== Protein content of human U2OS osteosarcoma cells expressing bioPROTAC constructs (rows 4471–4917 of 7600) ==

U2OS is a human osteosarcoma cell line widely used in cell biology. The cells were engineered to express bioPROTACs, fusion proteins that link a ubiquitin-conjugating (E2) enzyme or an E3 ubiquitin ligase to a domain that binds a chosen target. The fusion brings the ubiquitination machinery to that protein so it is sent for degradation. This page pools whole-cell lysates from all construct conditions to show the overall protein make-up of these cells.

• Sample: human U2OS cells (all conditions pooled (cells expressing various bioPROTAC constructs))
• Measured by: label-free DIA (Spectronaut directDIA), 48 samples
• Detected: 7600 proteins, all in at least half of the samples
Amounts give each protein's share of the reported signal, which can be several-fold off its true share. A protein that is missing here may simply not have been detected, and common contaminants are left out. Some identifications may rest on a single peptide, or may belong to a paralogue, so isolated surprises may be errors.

NVL (Nuclear valosin-containing protein-like): 13 ppm; SAV1 (Protein salvador homolog 1): 13 ppm; INTS12 (Integrator complex subunit 12): 13 ppm; LPCAT1 (Lysophosphatidylcholine acyltransferase 1): 13 ppm; SHOC2 (Leucine-rich repeat protein SHOC-2): 13 ppm; SIL1 (Nucleotide exchange factor SIL1): 12 ppm; MED27 (Mediator of RNA polymerase II transcription subunit 27): 12 ppm; NGLY1 (Peptide-N(4)-(N-acetyl-beta-glucosaminyl)asparagine amidase): 12 ppm; MED13 (Mediator of RNA polymerase II transcription subunit 13): 12 ppm; CTSL (Procathepsin L): 12 ppm; SMURF2 (E3 ubiquitin-protein ligase SMURF2): 12 ppm; PRKD2 (Serine/threonine-protein kinase D2): 12 ppm; CENPM (Centromere protein M): 12 ppm; IL17RA (Interleukin-17 receptor A): 12 ppm; RB1CC1 (RB1-inducible coiled-coil protein 1): 12 ppm; GPRASP2 (G-protein coupled receptor-associated sorting protein 2): 12 ppm; TAP1 (Antigen peptide transporter 1): 12 ppm; ACOX1 (Peroxisomal acyl-coenzyme A oxidase 1): 12 ppm; C6orf120 (UPF0669 protein C6orf120): 12 ppm; VAMP2 (Vesicle-associated membrane protein 2): 12 ppm; SPPL2A (Signal peptide peptidase-like 2A): 12 ppm; SLC7A6OS (Probable RNA polymerase II nuclear localization protein SLC7A6OS): 12 ppm; IFT25 (Intraflagellar transport protein 25 homolog): 12 ppm; RHBDD1 (Rhomboid-related protein 4): 12 ppm; PNISR (Arginine/serine-rich protein PNISR): 12 ppm; TOPBP1 (DNA topoisomerase 2-binding protein 1): 12 ppm.
PPP1R8 (Nuclear inhibitor of protein phosphatase 1): 12 ppm; WDR6 (tRNA (34-2'-O)-methyltransferase regulator WDR6): 12 ppm; SSBP2/SSBP4/SSBP3 (Single-stranded DNA-binding protein 2): 12 ppm; RASA4 (Ras GTPase-activating protein 4): 12 ppm; KIF1C (Kinesin-like protein KIF1C): 12 ppm; NCOR1P1 (Putative nuclear receptor corepressor 1-like protein NCOR1P1): 12 ppm; DIAPH2 (Protein diaphanous homolog 2): 12 ppm; ITPKC (Inositol-trisphosphate 3-kinase C): 12 ppm; CTIF (CBP80/20-dependent translation initiation factor): 12 ppm; EIF4ENIF1 (Eukaryotic translation initiation factor 4E transporter): 12 ppm; CENPB (Major centromere autoantigen B): 12 ppm; TTC9C (Tetratricopeptide repeat protein 9C): 12 ppm; FECH (Ferrochelatase, mitochondrial): 12 ppm; SURF1 (Surfeit locus protein 1): 12 ppm; SMIM20 (Small integral membrane protein 20): 12 ppm; CORO2B (Coronin-2B): 12 ppm; BCAS3 (BCAS3 microtubule associated cell migration factor): 12 ppm; NDUFAF7 (Protein arginine methyltransferase NDUFAF7, mitochondrial): 12 ppm; TEP1 (Telomerase protein component 1): 12 ppm; MGA (MAX gene-associated protein): 12 ppm; DHODH (Dihydroorotate dehydrogenase (quinone), mitochondrial): 12 ppm; TSEN34 (tRNA-splicing endonuclease subunit Sen34): 12 ppm; NR3C1 (Glucocorticoid receptor): 12 ppm; GPATCH1 (G patch domain-containing protein 1): 12 ppm; GID8 (Glucose-induced degradation protein 8 homolog): 12 ppm; ALAD (Delta-aminolevulinic acid dehydratase): 12 ppm.
PPP6R2 (Serine/threonine-protein phosphatase 6 regulatory subunit 2): 12 ppm; EPHB4 (Ephrin type-B receptor 4): 12 ppm; PXMP2 (Peroxisomal membrane protein 2): 12 ppm; CHUK (Inhibitor of nuclear factor kappa-B kinase subunit alpha): 12 ppm; UBE2H (Ubiquitin-conjugating enzyme E2 H): 12 ppm; MEAK7 (MTOR-associated protein MEAK7): 12 ppm; SPOUT1 (28S rRNA (uridine-N(3))-methyltransferase): 12 ppm; ING1 (Inhibitor of growth protein 1): 12 ppm; TRIP4 (Activating signal cointegrator 1): 12 ppm; TOR1B (Torsin-1B): 12 ppm; STAT2 (Signal transducer and activator of transcription 2): 12 ppm; SESTD1 (SEC14 domain and spectrin repeat-containing protein 1): 12 ppm; SETD2 (Histone-lysine N-methyltransferase SETD2): 12 ppm; AKAP10 (A-kinase anchor protein 10, mitochondrial): 12 ppm; AGPAT2 (1-acyl-sn-glycerol-3-phosphate acyltransferase beta): 12 ppm; ARID2 (AT-rich interactive domain-containing protein 2): 12 ppm; UBASH3B (Ubiquitin-associated and SH3 domain-containing protein B): 12 ppm; PSEN1 (Presenilin-1): 12 ppm; GPALPP1 (GPALPP motifs-containing protein 1): 12 ppm; NOP9 (Nucleolar protein 9): 12 ppm; ZNF143 (Zinc finger protein 143): 12 ppm; RFX2/RFX3 (DNA-binding protein RFX2): 12 ppm; CMC1 (COX assembly mitochondrial protein homolog): 12 ppm; MCM10 (Protein MCM10 homolog): 12 ppm; CEP131 (Centrosomal protein of 131 kDa): 12 ppm; BRMS1L (Breast cancer metastasis-suppressor 1-like protein): 12 ppm.
CCN1 (CCN family member 1): 12 ppm; NT5DC1 (5'-nucleotidase domain-containing protein 1): 12 ppm; COMMD6 (COMM domain-containing protein 6): 12 ppm; GLI2 (Zinc finger protein GLI2): 12 ppm; ATG13 (Autophagy-related protein 13): 12 ppm; ALKBH4 (Alpha-ketoglutarate-dependent dioxygenase alkB homolog 4): 12 ppm; VWA8 (von Willebrand factor A domain-containing protein 8): 12 ppm; MED14 (Mediator of RNA polymerase II transcription subunit 14): 12 ppm; ZHX2 (Zinc fingers and homeoboxes protein 2): 12 ppm; ZC3H7A (Zinc finger CCCH domain-containing protein 7A): 12 ppm; PTPRG (Receptor-type tyrosine-protein phosphatase gamma): 12 ppm; MYO5B (Unconventional myosin-Vb): 12 ppm; YEATS4 (YEATS domain-containing protein 4): 12 ppm; NAT14 (Probable N-acetyltransferase 14): 12 ppm; SURF4 (Surfeit locus protein 4): 12 ppm; TBC1D10B (TBC1 domain family member 10B): 12 ppm; TRIM3 (Tripartite motif-containing protein 3): 12 ppm; FIRRM (FIGNL1-interacting regulator of recombination and mitosis): 12 ppm; MYO19 (Unconventional myosin-XIX): 12 ppm; TRABD (TraB domain-containing protein): 12 ppm; C19orf25 (UPF0449 protein C19orf25): 12 ppm; SARAF (Store-operated calcium entry-associated regulatory factor): 12 ppm; DVL3 (Segment polarity protein dishevelled homolog DVL-3): 12 ppm; SREK1IP1 (Protein SREK1IP1): 12 ppm; BICD1 (Protein bicaudal D homolog 1): 12 ppm; RMND5A (E3 ubiquitin-protein transferase RMND5A): 12 ppm.
CCDC88A (Girdin): 12 ppm; INPP4A (Inositol polyphosphate-4-phosphatase type I A): 12 ppm; RAD9A (Cell cycle checkpoint control protein RAD9A): 12 ppm; KIF21A (Kinesin-like protein KIF21A): 12 ppm; NOCT (Nocturnin): 12 ppm; HS2ST1 (Heparan sulfate 2-O-sulfotransferase 1): 12 ppm; WBP4 (WW domain-binding protein 4): 12 ppm; VMA12 (Vacuolar ATPase assembly protein VMA12): 12 ppm; SLMAP (Sarcolemmal membrane-associated protein): 12 ppm; MYO9B (Unconventional myosin-IXb): 12 ppm; BET1 (BET1 homolog): 12 ppm; POGLUT2 (Protein O-glucosyltransferase 2): 12 ppm; ARFIP2 (Arfaptin-2): 12 ppm; ATE1 (Arginyl-tRNA--protein transferase 1): 12 ppm; SLC39A14 (Metal cation symporter ZIP14): 12 ppm; PRPF18 (Pre-mRNA-splicing factor 18): 12 ppm; DOCK5 (Dedicator of cytokinesis protein 5): 12 ppm; ZNF280C (Zinc finger protein 280C): 12 ppm; TNFRSF12A (Tumor necrosis factor receptor superfamily member 12A): 12 ppm; NKTR (NK-tumor recognition protein): 12 ppm; NBDY (Negative regulator of P-body association): 12 ppm; RASSF1 (Ras association domain-containing protein 1): 12 ppm; CFAP36 (Cilia- and flagella-associated protein 36): 12 ppm; PCYT1A (Choline-phosphate cytidylyltransferase A): 12 ppm; RPIA (Ribose-5-phosphate isomerase): 12 ppm; PIP5K1C (Phosphatidylinositol 4-phosphate 5-kinase type-1 gamma): 12 ppm.
MED1 (Mediator of RNA polymerase II transcription subunit 1): 12 ppm; RANBP10 (Ran-binding protein 10): 12 ppm; CTU1 (Cytoplasmic tRNA 2-thiolation protein 1): 12 ppm; LRRC4B (Leucine-rich repeat-containing protein 4B): 12 ppm; RASA1 (Ras GTPase-activating protein 1): 12 ppm; ARHGAP18 (Rho GTPase-activating protein 18): 12 ppm; PRPS2 (Ribose-phosphate pyrophosphokinase 2): 12 ppm; GOLM1 (Golgi membrane protein 1): 12 ppm; MPHOSPH8 (M-phase phosphoprotein 8): 12 ppm; PTBP3 (Polypyrimidine tract-binding protein 3): 12 ppm; ZBTB7B (Zinc finger and BTB domain-containing protein 7B): 12 ppm; OSBPL5 (Oxysterol-binding protein-related protein 5): 12 ppm; HSD17B11 (Estradiol 17-beta-dehydrogenase 11): 12 ppm; DTD1 (D-aminoacyl-tRNA deacylase 1): 12 ppm; RNF169 (E3 ubiquitin-protein ligase RNF169): 12 ppm; PTRH1 (Peptidyl-tRNA hydrolase): 12 ppm; ZFYVE19 (Abscission/NoCut checkpoint regulator): 12 ppm; UBAP1 (Ubiquitin-associated protein 1): 12 ppm; CLEC11A (C-type lectin domain family 11 member A): 12 ppm; TRMT10A (tRNA methyltransferase 10 homolog A): 12 ppm; EMB (Embigin): 12 ppm; TRIP11 (Thyroid receptor-interacting protein 11): 12 ppm; ARID4B (AT-rich interactive domain-containing protein 4B): 12 ppm; GLE1 (mRNA export factor GLE1): 12 ppm; LRCH4 (Leucine-rich repeat and calponin homology domain-containing protein 4): 12 ppm; CDYL (Chromodomain Y-like protein): 12 ppm.
HEMK2 (Methyltransferase HEMK2): 12 ppm; CEP78 (Centrosomal protein of 78 kDa): 12 ppm; CEP97 (Centrosomal protein of 97 kDa): 12 ppm; TXNL4A (Thioredoxin-like protein 4A): 12 ppm; TPRN (Taperin): 12 ppm; BIRC2 (Baculoviral IAP repeat-containing protein 2): 12 ppm; PARD6G (Partitioning defective 6 homolog gamma): 12 ppm; DHX57 (Putative ATP-dependent RNA helicase DHX57): 12 ppm; CKLF (Chemokine-like factor): 12 ppm; ELFN2 (Protein phosphatase 1 regulatory subunit 29): 12 ppm; PRPSAP1 (Phosphoribosyl pyrophosphate synthase-associated protein 1): 12 ppm; GNPDA2 (Glucosamine-6-phosphate deaminase 2): 12 ppm; HYPK (Huntingtin-interacting protein K): 12 ppm; MCEE (Methylmalonyl-CoA epimerase, mitochondrial): 12 ppm; ZNF574 (Zinc finger protein 574): 12 ppm; WDFY3 (WD repeat and FYVE domain-containing protein 3): 12 ppm; ATXN1L (Ataxin-1-like): 12 ppm; HOMER1 (Homer protein homolog 1): 12 ppm; CCDC91 (Coiled-coil domain-containing protein 91): 12 ppm; ARMC8 (Armadillo repeat-containing protein 8): 12 ppm; BRAP (BRCA1-associated protein): 12 ppm; TMEM179B (Transmembrane protein 179B): 12 ppm; MYCBP2 (E3 ubiquitin-protein ligase MYCBP2): 12 ppm; TMF1 (TATA element modulatory factor): 12 ppm; RPP30 (Ribonuclease P protein subunit p30): 12 ppm; SPTBN2 (Spectrin beta chain, non-erythrocytic 2): 12 ppm.
GAK (Cyclin-G-associated kinase): 12 ppm; C2orf69 (Mitochondrial protein C2orf69): 12 ppm; ARL1 (ADP-ribosylation factor-like protein 1): 12 ppm; SGSH (N-sulphoglucosamine sulphohydrolase): 12 ppm; SCD (Stearoyl-CoA desaturase): 12 ppm; USP20 (Ubiquitin carboxyl-terminal hydrolase 20): 12 ppm; MGST3 (Glutathione S-transferase 3, mitochondrial): 11 ppm; MARS2 (Methionine--tRNA ligase, mitochondrial): 11 ppm; AMDHD2 (N-acetylglucosamine-6-phosphate deacetylase): 11 ppm; MIS12 (Protein MIS12 homolog): 11 ppm; LARP4B (La-related protein 4B): 11 ppm; EMSY (BRCA2-interacting transcriptional repressor EMSY): 11 ppm; TIMM29 (Mitochondrial import inner membrane translocase subunit Tim29): 11 ppm; INTS5 (Integrator complex subunit 5): 11 ppm; PIMREG (Protein PIMREG): 11 ppm; MTMR1 (Phosphatidylinositol-3-phosphate phosphatase MTMR1): 11 ppm; RSBN1 (Lysine-specific demethylase 9): 11 ppm; TIMELESS (Protein timeless homolog): 11 ppm; GYS1 (Glycogen [starch] synthase, muscle): 11 ppm; FAM20B (Glycosaminoglycan xylosylkinase): 11 ppm; SCYL2 (SCY1-like protein 2): 11 ppm; SNX18 (Sorting nexin-18): 11 ppm; SELENOF (Selenoprotein F): 11 ppm; ILRUN (Protein ILRUN): 11 ppm; CLK1 (Dual specificity protein kinase CLK1): 11 ppm; MAN2A1 (Alpha-mannosidase 2): 11 ppm.
CDKN2C (Cyclin-dependent kinase 4 inhibitor C): 11 ppm; EPB41 (Protein 4.1): 11 ppm; MRGBP (MRG/MORF4L-binding protein): 11 ppm; EP400 (E1A-binding protein p400): 11 ppm; ANKRD40 (Ankyrin repeat domain-containing protein 40): 11 ppm; USP36 (Ubiquitin carboxyl-terminal hydrolase 36): 11 ppm; XRCC4 (DNA repair protein XRCC4): 11 ppm; ZCCHC4 (rRNA N(6)-adenosine-methyltransferase ZCCHC4): 11 ppm; MINPP1 (Multiple inositol polyphosphate phosphatase 1): 11 ppm; RAB43 (Ras-related protein Rab-43): 11 ppm; ACYP1 (Acylphosphatase-1): 11 ppm; SUDS3 (Sin3 histone deacetylase corepressor complex component SDS3): 11 ppm; UFSP2 (Ufm1-specific protease 2): 11 ppm; NOVA2 (RNA-binding protein Nova-2): 11 ppm; FADS1 (Acyl-CoA (8-3)-desaturase): 11 ppm; CAPN5 (Calpain-5): 11 ppm; MAP7D3 (MAP7 domain-containing protein 3): 11 ppm; S100A4 (Protein S100-A4): 11 ppm; CREBBP (CREB-binding protein): 11 ppm; SLC7A11 (Cystine/glutamate transporter): 11 ppm; RRAGB/RRAGA (Ras-related GTP-binding protein B): 11 ppm; FBLN1 (Fibulin-1): 11 ppm; NACA2 (Nascent polypeptide-associated complex subunit alpha-2): 11 ppm; UBAC1 (Ubiquitin-associated domain-containing protein 1): 11 ppm; TMEM209 (Transmembrane protein 209): 11 ppm; MRPS14 (Small ribosomal subunit protein uS14m): 11 ppm.
CA13 (Carbonic anhydrase 13): 11 ppm; TRIM16 (Tripartite motif-containing protein 16): 11 ppm; HACL1 (2-hydroxyacyl-CoA lyase 1): 11 ppm; C1orf52 (UPF0690 protein C1orf52): 11 ppm; MEIS1/MEIS2 (Homeobox protein Meis1): 11 ppm; PRUNE1 (Exopolyphosphatase PRUNE1): 11 ppm; SFT2D3 (Vesicle transport protein SFT2C): 11 ppm; MED25 (Mediator of RNA polymerase II transcription subunit 25): 11 ppm; EPM2AIP1 (EPM2A-interacting protein 1): 11 ppm; GRB10 (Growth factor receptor-bound protein 10): 11 ppm; L2HGDH (L-2-hydroxyglutarate dehydrogenase, mitochondrial): 11 ppm; TMEM184C (Transmembrane protein 184C): 11 ppm; KIF7 (Kinesin-like protein KIF7): 11 ppm; MFF (Mitochondrial fission factor): 11 ppm; OSTC (Oligosaccharyltransferase complex subunit OSTC): 11 ppm; C6orf89 (Bombesin receptor-activated protein C6orf89): 11 ppm; SSH3 (Protein phosphatase Slingshot homolog 3): 11 ppm; ASB1 (Ankyrin repeat and SOCS box protein 1): 11 ppm; PI4KB (Phosphatidylinositol 4-kinase beta): 11 ppm; ZCCHC7 (Zinc finger CCHC domain-containing protein 7): 11 ppm; YIPF6 (Protein YIPF6): 11 ppm; ORC6 (Origin recognition complex subunit 6): 11 ppm; VGF (Neurosecretory protein VGF): 11 ppm; DICER1 (Endoribonuclease Dicer): 11 ppm; KIF1B (Kinesin-like protein KIF1B): 11 ppm; CNOT10 (CCR4-NOT transcription complex subunit 10): 11 ppm.
APOBEC3B (DNA dC->dU-editing enzyme APOBEC-3B): 11 ppm; PCID2 (PCI domain-containing protein 2): 11 ppm; MTERF3 (Transcription termination factor 3, mitochondrial): 11 ppm; GLB1 (Beta-galactosidase): 11 ppm; TIMM22 (Mitochondrial import inner membrane translocase subunit Tim22): 11 ppm; RAD51AP1 (RAD51-associated protein 1): 11 ppm; LYSMD2 (LysM and putative peptidoglycan-binding domain-containing protein 2): 11 ppm; MRPL20 (Large ribosomal subunit protein bL20m): 11 ppm; ABCB10 (ATP-binding cassette sub-family B member 10, mitochondrial): 11 ppm; HAUS6 (HAUS augmin-like complex subunit 6): 11 ppm; TARBP2 (RISC-loading complex subunit TARBP2): 11 ppm; SCFD2 (Sec1 family domain-containing protein 2): 11 ppm; NDUFS5 (NADH dehydrogenase [ubiquinone] iron-sulfur protein 5): 11 ppm; PHF8 (Histone lysine demethylase PHF8): 11 ppm; UIMC1 (BRCA1-A complex subunit RAP80): 11 ppm; PDF (Peptide deformylase, mitochondrial): 11 ppm; BBX (HMG box transcription factor BBX): 11 ppm; GTSE1 (G2 and S phase-expressed protein 1): 11 ppm; PDCD2L (Programmed cell death protein 2-like): 11 ppm; SNX24 (Sorting nexin-24): 11 ppm; LMTK2 (Serine/threonine-protein kinase LMTK2): 11 ppm; DTNBP1 (Dysbindin): 11 ppm; ECSIT (Evolutionarily conserved signaling intermediate in Toll pathway, mitochondrial): 11 ppm; GALK2 (N-acetylgalactosamine kinase): 11 ppm; CORO2A (Coronin-2A): 11 ppm; SEL1L (Protein sel-1 homolog 1): 11 ppm.
AGTRAP (Type-1 angiotensin II receptor-associated protein): 11 ppm; ARFRP1 (ADP-ribosylation factor-related protein 1): 11 ppm; TTC5 (Tetratricopeptide repeat protein 5): 11 ppm; PCTP (Phosphatidylcholine transfer protein): 11 ppm; PSMB8 (Proteasome subunit beta type-8): 11 ppm; GPD1L (Glycerol-3-phosphate dehydrogenase 1-like protein): 11 ppm; HPS5 (BLOC-2 complex member HPS5): 11 ppm; SLC2A3 (Solute carrier family 2, facilitated glucose transporter member 3): 11 ppm; KAT7 (Histone acetyltransferase KAT7): 11 ppm; CAMSAP2 (Calmodulin-regulated spectrin-associated protein 2): 11 ppm; RNF214 (RING finger protein 214): 11 ppm; CHST14 (Carbohydrate sulfotransferase 14): 11 ppm; MED20 (Mediator of RNA polymerase II transcription subunit 20): 11 ppm; PRPF39 (Pre-mRNA-processing factor 39): 11 ppm; ALDH5A1 (Succinate-semialdehyde dehydrogenase, mitochondrial): 11 ppm; TGFB1 (Transforming growth factor beta-1 proprotein): 11 ppm; RAB8A (Ras-related protein Rab-8A): 11 ppm; TDRD3 (Tudor domain-containing protein 3): 11 ppm; TRMU (Mitochondrial tRNA-specific 2-thiouridylase 1): 11 ppm; ASCC1 (Activating signal cointegrator 1 complex subunit 1): 11 ppm; CHD7 (Chromodomain-helicase-DNA-binding protein 7): 11 ppm; TBC1D17 (TBC1 domain family member 17): 11 ppm; SYCE1 (Synaptonemal complex central element protein 1): 11 ppm; TFB1M (Dimethyladenosine transferase 1, mitochondrial): 11 ppm; LIMK2 (LIM domain kinase 2): 11 ppm; ACBD5 (Acyl-CoA-binding domain-containing protein 5): 11 ppm.
AP1G2 (AP-1 complex subunit gamma-like 2): 11 ppm; KDM5C (Lysine-specific demethylase 5C): 11 ppm; POLG2 (DNA polymerase subunit gamma-2): 11 ppm; APAF1 (Apoptotic protease-activating factor 1): 11 ppm; ARF5 (ADP-ribosylation factor 5): 11 ppm; ELAVL2 (ELAV-like protein 2): 11 ppm; C1GALT1 (Glycoprotein-N-acetylgalactosamine 3-beta-galactosyltransferase 1): 11 ppm; EFEMP1 (EGF-containing fibulin-like extracellular matrix protein 1): 11 ppm; CEMIP2 (Cell surface hyaluronidase CEMIP2): 11 ppm; GTPBP8 (GTP-binding protein 8): 11 ppm; SBF1 (Myotubularin-related protein 5): 11 ppm; COMMD1 (COMM domain-containing protein 1): 11 ppm; ATR (Serine/threonine-protein kinase ATR): 11 ppm; MECP2 (Methyl-CpG-binding protein 2): 11 ppm; TAF8 (Transcription initiation factor TFIID subunit 8): 11 ppm; MKLN1 (Muskelin): 11 ppm; TENT4B (Terminal nucleotidyltransferase 4B): 11 ppm; SMC6 (Structural maintenance of chromosomes protein 6): 11 ppm; CIB1 (Calcium and integrin-binding protein 1): 11 ppm; AFG2B (ATPase family gene 2 protein homolog B): 11 ppm; DENND4C (DENN domain-containing protein 4C): 11 ppm; RTKN (Rhotekin): 11 ppm; ANAPC16 (Anaphase-promoting complex subunit 16): 11 ppm; MYO5A (Unconventional myosin-Va): 11 ppm; TRIO (Triple functional domain protein): 11 ppm; ERCC3 (General transcription and DNA repair factor IIH helicase/translocase subunit XPB): 11 ppm.
ABHD11 (sn-1-specific diacylglycerol lipase ABHD11): 11 ppm; PEAK1 (Inactive tyrosine-protein kinase PEAK1): 11 ppm; TOR4A (Torsin-4A): 11 ppm; TBC1D5 (TBC1 domain family member 5): 11 ppm; ACADSB (Short/branched chain specific acyl-CoA dehydrogenase, mitochondrial): 11 ppm; NBAS (NBAS subunit of NRZ tethering complex): 11 ppm; THAP12 (52 kDa repressor of the inhibitor of the protein kinase): 11 ppm; IFRD1 (Interferon-related developmental regulator 1): 11 ppm; COX19 (Cytochrome c oxidase assembly protein COX19): 11 ppm; ARMCX1 (Armadillo repeat-containing X-linked protein 1): 11 ppm; KIF13B (Kinesin-like protein KIF13B): 11 ppm; NFKBIE (NF-kappa-B inhibitor epsilon): 11 ppm; CTCFL (Transcriptional repressor CTCFL): 11 ppm; POLG (DNA polymerase subunit gamma-1): 11 ppm; DHX35 (Probable ATP-dependent RNA helicase DHX35): 11 ppm; ATRIP (ATR-interacting protein): 11 ppm; PEX3 (Peroxisomal biogenesis factor 3): 11 ppm; METTL1 (tRNA (guanine-N(7)-)-methyltransferase): 11 ppm; MSANTD2 (Myb/SANT-like DNA-binding domain-containing protein 2): 11 ppm; RARS2 (Probable arginine--tRNA ligase, mitochondrial): 11 ppm; SDHD (Succinate dehydrogenase [ubiquinone] cytochrome b small subunit, mitochondrial): 11 ppm; HTATSF1 (17S U2 SnRNP complex component HTATSF1): 11 ppm; SPANXB1 (Sperm protein associated with the nucleus on the X chromosome B1): 11 ppm; SPATA20 (Spermatogenesis-associated protein 20): 11 ppm; ADNP2 (Activity-dependent neuroprotector homeobox protein 2): 11 ppm; CEP192 (Centrosomal protein of 192 kDa): 11 ppm.
SMG5 (Nonsense-mediated mRNA decay factor SMG5): 11 ppm; ODR4 (Protein odr-4 homolog): 10 ppm; PAPOLG (Poly(A) polymerase gamma): 10 ppm; IRF3 (Interferon regulatory factor 3): 10 ppm; RWDD4 (RWD domain-containing protein 4): 10 ppm; NEDD4 (E3 ubiquitin-protein ligase NEDD4): 10 ppm; MASTL (Serine/threonine-protein kinase greatwall): 10 ppm; UBALD1 (UBA-like domain-containing protein 1): 10 ppm; SASS6 (Spindle assembly abnormal protein 6 homolog): 10 ppm; PPP1R12C (Protein phosphatase 1 regulatory subunit 12C): 10 ppm; CDK5RAP2 (CDK5 regulatory subunit-associated protein 2): 10 ppm; PTER (N-acetyltaurine hydrolase): 10 ppm; CPT2 (Carnitine O-palmitoyltransferase 2, mitochondrial): 10 ppm; GNB1L (Guanine nucleotide-binding protein subunit beta-like protein 1): 10 ppm; BORCS5 (BLOC-1-related complex subunit 5): 10 ppm; IFFO1/IFFO2 (Non-homologous end joining factor IFFO1): 10 ppm; SOX2 (Transcription factor SOX-2): 10 ppm; FIGNL1 (Fidgetin-like protein 1): 10 ppm; WIZ (Protein Wiz): 10 ppm; BACC1 (BPTF-associated chromatin complex component 1): 10 ppm; HJURP (Holliday junction recognition protein): 10 ppm; MALT1 (Mucosa-associated lymphoid tissue lymphoma translocation protein 1): 10 ppm; NUDT2 (Bis(5'-nucleosyl)-tetraphosphatase [asymmetrical]): 10 ppm; CNOT6L (CCR4-NOT transcription complex subunit 6-like): 10 ppm; CDIPT (CDP-diacylglycerol--inositol 3-phosphatidyltransferase): 10 ppm; PIGU (GPI-anchor transamidase component PIGU): 10 ppm.
ZFYVE1 (Zinc finger FYVE domain-containing protein 1): 10 ppm; FAM241A (Uncharacterized protein FAM241A): 10 ppm; GNPAT (Dihydroxyacetone phosphate acyltransferase): 10 ppm; NECAP2 (Adaptin ear-binding coat-associated protein 2): 10 ppm; LPIN1 (Phosphatidate phosphatase LPIN1): 10 ppm; UNC119B (Protein unc-119 homolog B): 10 ppm; ANKRD52 (Serine/threonine-protein phosphatase 6 regulatory ankyrin repeat subunit C): 10 ppm; YIPF1 (Protein YIPF1): 10 ppm; PPP1R11 (E3 ubiquitin-protein ligase PPP1R11): 10 ppm; FBRS (Probable fibrosin-1): 10 ppm; XRN1 (5'-3' exoribonuclease 1): 10 ppm; TAF5 (Transcription initiation factor TFIID subunit 5): 10 ppm; TTC38 (Tetratricopeptide repeat protein 38): 10 ppm; BRCA1 (Breast cancer type 1 susceptibility protein): 10 ppm; AGA (N(4)-(beta-N-acetylglucosaminyl)-L-asparaginase): 10 ppm; TAF12 (Transcription initiation factor TFIID subunit 12): 10 ppm; MINDY3 (Ubiquitin carboxyl-terminal hydrolase MINDY-3): 10 ppm; FGF2 (Fibroblast growth factor 2): 10 ppm; ARMCX3 (Armadillo repeat-containing X-linked protein 3): 10 ppm; PRDM2 (PR domain zinc finger protein 2): 10 ppm; CHAF1B (Chromatin assembly factor 1 subunit B): 10 ppm; RTCA (RNA 3'-terminal phosphate cyclase): 10 ppm; AKAP13 (A-kinase anchor protein 13): 10 ppm; SHARPIN (Sharpin): 10 ppm; NTM (Neurotrimin): 10 ppm; SMG7 (Nonsense-mediated mRNA decay factor SMG7): 10 ppm.
ELMOD2 (ELMO domain-containing protein 2): 10 ppm; CWF19L2 (CWF19-like protein 2): 10 ppm; NEDD1 (Protein NEDD1): 10 ppm; GON7 (EKC/KEOPS complex subunit GON7): 10 ppm; DIP2B (Disco-interacting protein 2 homolog B): 10 ppm; NHEJ1 (Non-homologous end-joining factor 1): 10 ppm; ARHGAP5 (Rho GTPase-activating protein 5): 10 ppm; TMEM41B (Transmembrane protein 41B): 10 ppm; FCHO2 (F-BAR domain only protein 2): 10 ppm; NSMCE1 (Non-structural maintenance of chromosomes element 1 homolog): 10 ppm; TGS1 (Trimethylguanosine synthase): 10 ppm; TRAF6 (TNF receptor-associated factor 6): 10 ppm; SETDB1 (Histone-lysine N-methyltransferase SETDB1): 10 ppm; PRKAB2 (5'-AMP-activated protein kinase subunit beta-2): 10 ppm; GMEB2 (Glucocorticoid modulatory element-binding protein 2): 10 ppm; RFK (Riboflavin kinase): 10 ppm; C3 (Complement C3): 10 ppm; RTN4IP1 (NAD(P)H oxidoreductase RTN4IP1, mitochondrial): 10 ppm; TXNRD2 (Thioredoxin reductase 2, mitochondrial): 10 ppm; MT2A (Metallothionein-2): 10 ppm; MT1F (Metallothionein-1F): 10 ppm; TARS3 (Threonine--tRNA ligase 2, cytoplasmic): 10 ppm; ANGEL2 (Protein angel homolog 2): 10 ppm; PEX11B (Peroxisomal membrane protein 11B): 10 ppm; PACS1 (Phosphofurin acidic cluster sorting protein 1): 10 ppm; DCP1A (mRNA-decapping enzyme 1A): 10 ppm.
C5orf24 (UPF0461 protein C5orf24): 10 ppm; PET100 (Protein PET100 homolog, mitochondrial): 10 ppm; DENND4A (C-myc promoter-binding protein): 10 ppm; RAB8B (Ras-related protein Rab-8B): 10 ppm; TSPO (Translocator protein): 10 ppm.